## Gimap9 – GTPase IMAP family member 9 in Mus musculus

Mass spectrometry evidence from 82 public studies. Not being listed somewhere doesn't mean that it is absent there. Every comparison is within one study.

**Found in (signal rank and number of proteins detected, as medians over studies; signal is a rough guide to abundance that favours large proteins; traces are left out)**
naive CD8+ T cells [no. 540 of 4700 (2 studies, 380 to 720)]
glomerular endothelial cells [no. 570 of 4000 (1 study)]
B cells [no. 700 of 6000 (3 studies, 520 to 2400)]
lymph node T cells [no. 900 of 7000 (1 study)]
CD4+ T cells [no. 890 of 6300 (8 studies, middle half 800 to 1100)]
spleen T cells [no. 730 of 3300 (1 study)]
kidney glomerulus [no. 1300 of 8800 (1 study)]
spleen B cells [no. 1100 of 5900 (2 studies, 970 to 1200)]
marginal zone B cells [no. 1000 of 4900 (1 study)]
splenic marginal zone B cells [no. 1000 of 4900 (1 study)]
CD8+ T cells [no. 1200 of 6500 (14 studies, middle half 1100 to 1400)]
activated B cells [no. 1400 of 7800 (2 studies, 1100 to 1700)]
naive CD4+ T cells [no. 760 of 2300 (2 studies, 620 to 910)]
T cells [no. 1300 of 6100 (3 studies, 810 to 1300)]
activated splenocytes [no. 1200 of 5000 (1 study)]
T-cell blasts [no. 1100 of 4100 (1 study)]
cytotoxic T cells [no. 1500 of 6600 (5 studies, 1400 to 1700)]
liver sinusoidal endothelial cells [no. 1500 of 6500 (1 study)]
induced regulatory T cells [no. 1400 of 3800 (1 study)]
γδT17 cells [no. 2000 of 6100 (1 study)]
peritoneal exudate cells [no. 1800 of 4700 (1 study)]
thymus [no. 2300 of 7800 (3 studies, 2300 to 3100)]
spleen [no. 2100 of 6100 (9 studies, middle half 1500 to 2500)]
activated T cells [no. 1300 of 2300 (1 study)]
Th2 cells [no. 2400 of 7200 (2 studies, 1800 to 2900)]
liver endothelial cells [no. 2000 of 4100 (1 study)]
small intestine [no. 2600 of 6900 (1 study)]
pre-B cells [no. 2000 of 3100 (1 study)]
peritoneal mast cells [no. 2600 of 4700 (1 study)]
Th17 cells [no. 3000 of 6000 (1 study)]
glomerulus [no. 3500 of 7400 (2 studies, 3300 to 3600)]
glomeruli [no. 4100 of 9700 (1 study)]
hematopoietic progenitor cells [no. 3700 of 6600 (1 study)]
blood myeloid cells [no. 3600 of 6000 (1 study)]
splenic red pulp macrophages [no. 3800 of 6400 (1 study)]
Hepa 1-6 cells [no. 4600 of 7800 (1 study)]
brown adipose tissue [no. 4300 of 6600 (2 studies, 3000 to 5500)]
adipose tissue [no. 4400 of 6500 (1 study)]
lung [no. 5400 of 8800 (4 studies, 2900 to 6100)]
liver [no. 5000 of 7500 (4 studies, 1400 to 5700)]
subcutaneous adipose tissue [no. 5700 of 8700 (1 study)]
visceral adipose tissue [no. 5900 of 8700 (1 study)]
kidney [no. 7400 of 11000 (1 study)]

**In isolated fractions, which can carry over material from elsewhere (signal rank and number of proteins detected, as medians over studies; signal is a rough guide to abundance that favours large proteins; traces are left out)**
T-cell blasts, T-cell immunological synaptosomes [no. 960 of 3300 (1 study)]

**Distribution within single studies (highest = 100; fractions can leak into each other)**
spleen 100, thymus 32

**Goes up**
Eif4a1 knockout vs wild type — splenic B cells from Cd23-cre mice activated for 24 h on CD40L-expressing feeder cells with IL-4 — 1.5× (n=3)
MYCi361 vs untreated, both activated — primary B cells from mouse lymph nodes — 1.9× (n=3)
4 weeks vs 1 week of age — kidney of C57BL/6J mice — 6.9× (n=10)
4 weeks vs 1 week of age — spleen of C57BL/6J mice — 3.4× (n=10)

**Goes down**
LPS + IL-4 stimulation vs naive — primary B cells from mouse lymph nodes, activated in culture — 1.8× (n=3)
activated vs naive — primary B cells from mouse lymph nodes — 2.5× (n=3)
LPS and IL-4 (24 h) vs naive — CD19+ B cells sorted from lymph nodes of adult C57BL/6 mice — 1.6× (n=3)
anti-CD40 + IL-4 (40 h) vs naive — B cells purified from lymph nodes of adult C57BL/6 mice — 1.9× (n=3)
anti-IgM (40 h) vs naive — B cells purified from lymph nodes of adult C57BL/6 mice — 2.2× (n=3)
anti-IgM + anti-CD40 (40 h) vs naive — B cells purified from lymph nodes of adult C57BL/6 mice — 2.2× (n=3)
anti-IgM + anti-CD40 + IL-4 (40 h) vs naive — B cells purified from lymph nodes of adult C57BL/6 mice — 2.4× (n=3)
anti-IgM + IL-4 (40 h) vs naive — B cells purified from lymph nodes of adult C57BL/6 mice — 2.2× (n=3)
FOXK1 overexpression vs empty vector, non-stimulated — primary CD4+ T cells from mice transduced with a Foxk1 vector vs primary CD4+ T cells from mice transduced with an empty vector — 1.6× (n=4)
FOXK1 overexpression vs empty vector, both activated with CD3/CD28 for 24 h — primary CD4+ T cells from mice transduced with a Foxk1 vector vs primary CD4+ T cells from mice transduced with an empty vector — 1.7× (n=4)
CD3/CD28 activation for 24 h vs non-stimulated, empty vector — primary CD4+ T cells from mice transduced with an empty vector — 1.7× (n=4)
CD3/CD28 activation for 48 h vs non-stimulated, empty vector — primary CD4+ T cells from mice transduced with an empty vector — 2.8× (n=4)
CD3/CD28 stimulation for 48 h vs not stimulated, Foxk1 knockout — CD8+ T cells from wild-type mice — 2.2× (n=4)
high-fat diet-induced obesity vs chow-fed control — inguinal white adipose tissue of adult male C57BL/6J mice — 1.9× (n=5)

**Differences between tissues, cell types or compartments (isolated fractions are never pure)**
thymus vs spleen — Mus musculus — 3× lower (n=3)

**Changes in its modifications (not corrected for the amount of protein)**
T7 phosphorylation (G3X987): day 3 vs day 1 after plating, Erk1 R84H — mouse NIH3T3 cell clones stably expressing human Erk1 — 4.9× lower (n=3)